CELE_T05H10.1 (Ubiquitin carboxyl-terminal hydrolase), Caenorhabditis elegans

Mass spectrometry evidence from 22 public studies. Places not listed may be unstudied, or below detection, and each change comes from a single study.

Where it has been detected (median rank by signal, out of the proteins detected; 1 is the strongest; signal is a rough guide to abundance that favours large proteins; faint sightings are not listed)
  young adult | no. 890 of 5200 (2 studies, 630 to 1100)
  whole animal | no. 940 of 5000 (3 studies, 880 to 960)
  embryo | no. 600 of 1900 (1 study)
  whole body | no. 1200 of 4900 (6 studies, 580 to 2500)
  whole organism | no. 1400 of 4100 (6 studies, 1000 to 1900)
  gonad | no. 1100 of 2500 (1 study)
  larva | no. 1500 of 3300 (1 study)

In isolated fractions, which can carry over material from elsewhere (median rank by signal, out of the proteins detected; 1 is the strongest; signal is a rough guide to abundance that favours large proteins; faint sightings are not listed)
  whole animal, insoluble fraction | no. 1000 of 3900 (1 study)

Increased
  added Sip1 vs no added chaperone, in insoluble fraction of lysate from non-synchronized hsp-17 deletion Caenorhabditis elegans heated at 37 °C: 2.1-fold (n=4)

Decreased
  day 6 vs day 0, wild type, in insoluble protein aggregates from Caenorhabditis elegans: 1.5-fold (n=3)
  added Hsp16.2 vs no added chaperone, in insoluble fraction of lysate from non-synchronized hsp-17 deletion Caenorhabditis elegans heated at 37 °C: 4.1-fold (n=4)

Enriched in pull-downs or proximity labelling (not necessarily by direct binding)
  Sip1 pull-down vs pre-immune serum control, at 37 °C, in antiserum co-immunoprecipitations from lysate of mixed-stage Caenorhabditis elegans worms: 8.7-fold (n=3)
  Hsp16.2 pull-down vs pre-immune serum control, at 37 °C, in antiserum co-immunoprecipitations from lysate of mixed-stage Caenorhabditis elegans worms: 11-fold (n=3)

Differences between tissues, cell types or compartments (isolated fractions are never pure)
  gonad vs intestine, single-worm tissue, in Caenorhabditis elegans: 4.7-fold higher (n=6)
  gonad vs intestine, tissue pooled from five worms, in Caenorhabditis elegans: 9.8-fold higher (n=4)